## Phenol-soluble modulin alpha 4 peptide (psmA4) in Staphylococcus aureus

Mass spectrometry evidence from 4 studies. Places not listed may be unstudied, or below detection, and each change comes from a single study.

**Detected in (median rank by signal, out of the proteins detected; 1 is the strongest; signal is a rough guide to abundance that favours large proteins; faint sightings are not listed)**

- cultured cells	rank 780 of 1500 (3 studies, 56 to 1100)

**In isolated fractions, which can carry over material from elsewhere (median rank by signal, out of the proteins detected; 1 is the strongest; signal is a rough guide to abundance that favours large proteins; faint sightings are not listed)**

- cultured cells, culture medium	rank 26 of 950 (2 studies, 19 to 33)

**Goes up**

- 500 µM 2,2-dipyridyl (6 h) vs untreated [Staphylococcus aureus USA300 LAC wild-type cells grown in TSB]: 2.8x (n=3)
- 6 h vs 3 h of growth [cells of Staphylococcus aureus USA300 LAC grown in TSB]: 28x (n=4)
- 16 h vs 3 h of growth [cells of Staphylococcus aureus USA300 LAC grown in TSB]: 30x (n=4)
- 6 h vs 3 h of growth [secreted proteins from Staphylococcus aureus USA300 LAC cultures grown in TSB]: 3.8x (n=4)
- 16 h vs 3 h of growth [secreted proteins from Staphylococcus aureus USA300 LAC cultures grown in TSB]: 6.8x (n=4)
- growth in milk vs growth on bovine serum [Staphylococcus aureus JE2 (MRSA) cultures grown on agar]: 29x (n=5)

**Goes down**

- growth on bovine serum vs growth on BHI [Staphylococcus aureus JE2 (MRSA) cultures grown on agar]: 33x (n=5)